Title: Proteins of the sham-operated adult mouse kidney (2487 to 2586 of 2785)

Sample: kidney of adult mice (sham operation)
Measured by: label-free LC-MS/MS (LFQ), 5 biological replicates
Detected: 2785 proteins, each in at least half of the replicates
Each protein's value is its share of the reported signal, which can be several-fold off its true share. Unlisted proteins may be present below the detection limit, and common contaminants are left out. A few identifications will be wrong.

2487. Drg2 [4.2 ppm, seen in 3 of 5]
2488. Snrnp40 [4.1 ppm, seen in 4 of 5]
2489. Drg1 [4.1 ppm]
2490. Cryzl1 [4.1 ppm]
2491. Mocs1 [4.1 ppm, seen in 3 of 5]
2492. Hip1r [4.1 ppm, seen in 4 of 5]
2493. Klhdc7a [4.1 ppm, seen in 4 of 5]
2494. Wars2 [4 ppm, seen in 3 of 5]
2495. Chmp5 [4 ppm, seen in 4 of 5]
2496. Itsn1 [4 ppm]
2497. Srp19 [4 ppm]
2498. Atl2 [4 ppm]
2499. Galnt11 [4 ppm, seen in 4 of 5]
2500. Eif2b2 [4 ppm, seen in 4 of 5]
2501. Pnkp [4 ppm, seen in 4 of 5]
2502. Slc22a4 [4 ppm, seen in 4 of 5]
2503. Sec61g [4 ppm]
2504. Napg [4 ppm, seen in 3 of 5]
2505. Ndufaf6 [4 ppm]
2506. Hmgb3 [4 ppm, seen in 3 of 5]
2507. Prkcd [4 ppm, seen in 3 of 5]
2508. Ecsit [3.9 ppm, seen in 4 of 5]
2509. Ppp2r2a [3.9 ppm, seen in 3 of 5]
2510. Nek7 [3.9 ppm]
2511. Cdhr2 [3.9 ppm, seen in 3 of 5]
2512. Uchl5 [3.8 ppm]
2513. Hccs [3.8 ppm, seen in 3 of 5]
2514. Slc25a19 [3.8 ppm]
2515. Rabl6 [3.8 ppm, seen in 3 of 5]
2516. Bzw2 [3.8 ppm]
2517. Sh3glb1 [3.8 ppm]
2518. Dcaf8 [3.8 ppm, seen in 3 of 5]
2519. Plin3 [3.8 ppm, seen in 3 of 5]
2520. Pex19 [3.8 ppm, seen in 4 of 5]
2521. Drap1 [3.7 ppm, seen in 3 of 5]
2522. Ufl1 [3.7 ppm]
2523. Ptpn1 [3.7 ppm, seen in 4 of 5]
2524. Vps13c [3.7 ppm, seen in 3 of 5]
2525. Ctps1 [3.7 ppm, seen in 4 of 5]
2526. Saa4 [3.7 ppm, seen in 3 of 5]
2527. Emp2 [3.7 ppm]
2528. Pgrmc2 [3.7 ppm, seen in 3 of 5]
2529. Golga7 [3.6 ppm, seen in 4 of 5]
2530. Timm17a [3.6 ppm]
2531. Ppp1r21 [3.6 ppm, seen in 4 of 5]
2532. Ube4a [3.6 ppm, seen in 4 of 5]
2533. Tcerg1 [3.6 ppm, seen in 3 of 5]
2534. Rbm39 [3.6 ppm]
2535. Tbcd [3.6 ppm]
2536. Dcakd [3.6 ppm]
2537. Dctn4 [3.6 ppm, seen in 4 of 5]
2538. Pigo [3.6 ppm, seen in 4 of 5]
2539. Prxl2b [3.6 ppm, seen in 3 of 5]
2540. Ipo9 [3.6 ppm, seen in 3 of 5]
2541. Ctage5 [3.6 ppm, seen in 3 of 5]
2542. Ahsp [3.5 ppm, seen in 4 of 5]
2543. Chmp6 [3.5 ppm, seen in 3 of 5]
2544. Vti1b [3.5 ppm, seen in 3 of 5]
2545. Coq8b [3.5 ppm]
2546. Ipo5 [3.5 ppm, seen in 4 of 5]
2547. Ddx19a [3.5 ppm, seen in 3 of 5]
2548. Spryd4 [3.5 ppm]
2549. Lancl2 [3.5 ppm, seen in 4 of 5]
2550. Itih2 [3.5 ppm, seen in 3 of 5]
2551. Mob4 [3.4 ppm]
2552. Pef1 [3.4 ppm]
2553. Chid1 [3.4 ppm, seen in 4 of 5]
2554. Smarcd2 [3.4 ppm, seen in 3 of 5]
2555. Igfbp7 [3.4 ppm]
2556. Mon2 [3.4 ppm]
2557. Dnajc7 [3.4 ppm, seen in 4 of 5]
2558. Xpo7 [3.4 ppm, seen in 4 of 5]
2559. Enpp6 [3.4 ppm, seen in 3 of 5]
2560. Esyt1 [3.4 ppm, seen in 4 of 5]
2561. Fkbp15 [3.4 ppm]
2562. Asah1 [3.4 ppm]
2563. Rbpms [3.3 ppm]
2564. Tbc1d13 [3.3 ppm, seen in 4 of 5]
2565. Creld2 [3.3 ppm]
2566. Bax [3.3 ppm, seen in 4 of 5]
2567. Sf3a3 [3.3 ppm, seen in 4 of 5]
2568. Eps15 [3.3 ppm]
2569. Tbc1d1 [3.2 ppm, seen in 4 of 5]
2570. Glb1l [3.2 ppm]
2571. Acot11 [3.2 ppm]
2572. Sf3b6 [3.2 ppm, seen in 3 of 5]
2573. Atg3 [3.2 ppm]
2574. Hs1bp3 [3.2 ppm, seen in 3 of 5]
2575. Csnk1a1 [3.2 ppm, seen in 3 of 5]
2576. Rab11fip5 [3.2 ppm, seen in 4 of 5]
2577. Slc12a9 [3.2 ppm, seen in 3 of 5]
2578. Pon2 [3.2 ppm]
2579. Nudt7 [3.2 ppm, seen in 4 of 5]
2580. Vps45 [3.1 ppm]
2581. Exoc3l2 [3.1 ppm, seen in 4 of 5]
2582. Lamtor1 [3.1 ppm, seen in 3 of 5]
2583. Smarce1 [3.1 ppm, seen in 3 of 5]
2584. Tom1 [3.1 ppm, seen in 4 of 5]
2585. Gopc [3.1 ppm, seen in 4 of 5]
2586. Uba6 [3.1 ppm, seen in 3 of 5]